## Mus musculus Znf316 (Zinc finger protein 316)

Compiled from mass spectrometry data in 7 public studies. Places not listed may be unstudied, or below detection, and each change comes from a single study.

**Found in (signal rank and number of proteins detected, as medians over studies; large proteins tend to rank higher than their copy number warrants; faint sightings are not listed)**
- retina | #3800 of 7300 (1 study)
- cortical neurons | #4700 of 7700 (2 studies, 3700 to 5700)
- primary neurons | #6100 of 9200 (1 study)

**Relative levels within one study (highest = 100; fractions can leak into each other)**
- MII oocytes 100, late 1-cell embryo 38
- fractions of neural stem cells: nucleus 100, cytosol 52, whole 49

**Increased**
- cold (5 °C) vs thermoneutral (30 °C), 3 weeks, in subcutaneous white adipose tissue of male C57BL/6J mice: 2.5x (n=5)

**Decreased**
- late 1-cell embryo vs MII oocyte, in mouse oocytes and preimplantation embryos: 2.6x (n=3)
- late 2-cell embryo vs late 1-cell embryo, in mouse oocytes and preimplantation embryos: quantified only in late 1-cell (n=3)

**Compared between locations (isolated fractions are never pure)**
- nucleus vs whole cell input, in mouse neural stem cells: 2x higher (n=4)
- nucleus vs cytosol, in mouse neural stem cells: 1.8x higher (n=4)